== Glucosamine-6-phosphate isomerase (GNPDA1), Gallus gallus ==

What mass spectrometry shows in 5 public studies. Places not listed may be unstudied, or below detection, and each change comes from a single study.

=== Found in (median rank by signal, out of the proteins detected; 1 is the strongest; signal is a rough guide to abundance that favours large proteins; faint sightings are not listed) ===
  midbrain	#2200 of 5800 (1 study)
  chondrogenic micromass culture	#2400 of 5900 (1 study)
  liver	#2800 of 5300 (1 study)
  bursa of Fabricius (Gallus gallus with Reticuloendotheliosis virus)	#3000 of 5600 (1 study)
  brain	#4000 of 6300 (1 study)

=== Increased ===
  day 15 vs day 1 of chondrogenic culture [chondrogenic micromass cultures from chicken embryonic limb bud chondroprogenitor cells]: 1.8x (n=3)
  day 6 vs day 1 of chondrogenic culture [chondrogenic micromass cultures from chicken embryonic limb bud chondroprogenitor cells]: 1.8x (n=3)